**Glmp, Glycosylated lysosomal membrane protein, Rattus norvegicus [Q68FV6]**

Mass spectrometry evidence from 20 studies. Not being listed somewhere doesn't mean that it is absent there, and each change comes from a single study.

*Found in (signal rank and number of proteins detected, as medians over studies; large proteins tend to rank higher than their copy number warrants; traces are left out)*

kidney tubules	rank 1300 of 5900 (1 study)
bone marrow mesenchymal stromal cells	rank 1500 of 7300 (1 study)
NR8383 cells	rank 1200 of 3600 (2 studies, 840 to 1500)
glomerulus	rank 1600 of 6200 (1 study)
kidney	rank 1700 of 5100 (3 studies, 1500 to 2800)
NR8383 macrophages	rank 870 of 1300 (1 study)
astrocytes	rank 2400 of 3700 (1 study)
spinal cord	rank 3300 of 7100 (1 study)
lung	rank 3900 of 7600 (2 studies, 2500 to 5200)
cultured neuronal cells	rank 3600 of 6300 (1 study)
testis	rank 3500 of 5600 (1 study)
cardiomyocytes	rank 3500 of 5500 (1 study)
INS-1 cells	rank 3500 of 5000 (1 study)
liver	rank 3800 of 5900 (2 studies, 2800 to 4800)
INS-1E cells	rank 6600 of 10000 (1 study)

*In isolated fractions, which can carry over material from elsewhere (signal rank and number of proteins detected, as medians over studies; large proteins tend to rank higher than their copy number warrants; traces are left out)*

L6 myoblasts, membranes	rank 1800 of 6200 (1 study)

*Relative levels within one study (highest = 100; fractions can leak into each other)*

kidney 100, lung 47, testis 29

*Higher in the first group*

angiotumoroids of primary rat breast tumor cells co-cultured with adipose-derived microvascular fragments in low-attachment culture vs spheroids of rat adipose-derived microvascular fragments grown in low-attachment culture; angiotumoroid (tumor cells plus microvascular fragments) vs microvascular fragment spheroid: 1.8-fold (n=4)
rat RCS chondrosarcoma cells; Torin1 vs untreated, Fam134a knockout: 2.2-fold (n=4)
rat RCS chondrosarcoma cells; Torin1 vs untreated, Tex264 knockout: 1.7-fold (n=4)

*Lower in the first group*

membrane-enriched fraction of rat L6 myoblast cell line differentiated into myotubes; 7-day myotubes vs undifferentiated myoblasts: 1.6-fold (n=3)

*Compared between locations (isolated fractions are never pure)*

Rattus norvegicus INS-1E cells; membrane fraction vs total lysate: 2.3-fold higher (n=3)
Rattus norvegicus; lung vs kidney: 2.2-fold lower (n=4)
Rattus norvegicus; testis vs kidney: 3-fold lower (n=4)